RRP42 Exosome non-catalytic core subunit in Candida albicans

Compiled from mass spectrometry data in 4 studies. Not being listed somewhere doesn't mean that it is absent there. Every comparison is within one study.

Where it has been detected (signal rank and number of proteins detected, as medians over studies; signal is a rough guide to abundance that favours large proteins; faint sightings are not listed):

cultured cells  #1800 of 3600 (3 studies, 1600 to 2000)
bone marrow-derived macrophages (Mus musculus with Candida albicans)  #6400 of 9300 (1 study)

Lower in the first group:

Candida albicans SC5314 cells | Lee medium vs YNB minimal medium | 2.2× (n=4)